**Zmym4, Zinc finger MYM-type containing 4 in Rattus norvegicus [D4A069]**

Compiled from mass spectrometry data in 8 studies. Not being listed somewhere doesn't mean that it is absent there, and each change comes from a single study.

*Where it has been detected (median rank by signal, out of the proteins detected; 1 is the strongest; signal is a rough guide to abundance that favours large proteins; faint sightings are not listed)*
heart primordium | no. 1100 of 7200 (1 study)
primitive heart tube | no. 1500 of 7100 (1 study)
R28 cells | no. 2100 of 4200 (1 study)
cultured neuronal cells | no. 2900 of 6300 (1 study)
INS-1E cells | no. 4200 of 10000 (1 study)
INS-1 cells | no. 3400 of 5000 (1 study)
neurointermediate lobe of pituitary | no. 4200 of 7300 (2 studies, 3700 to 4800)

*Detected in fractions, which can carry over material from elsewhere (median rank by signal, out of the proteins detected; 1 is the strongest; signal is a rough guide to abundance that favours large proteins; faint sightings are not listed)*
INS-1E cells, nucleus | no. 1300 of 9300 (1 study)

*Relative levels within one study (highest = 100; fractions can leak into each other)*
fractions of INS-1E cells: nucleus 100, membranes 18, whole 13, cytoplasm 2

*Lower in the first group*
7-day myotubes vs undifferentiated myoblasts, in membrane-enriched fraction of rat L6 myoblast cell line differentiated into myotubes: 1.3x (n=3)

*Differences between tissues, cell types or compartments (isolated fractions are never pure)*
cytoplasm vs total lysate, in Rattus norvegicus INS-1E cells: 8.5x lower (n=3)
nucleus vs total lysate, in Rattus norvegicus INS-1E cells: 7.1x higher (n=3)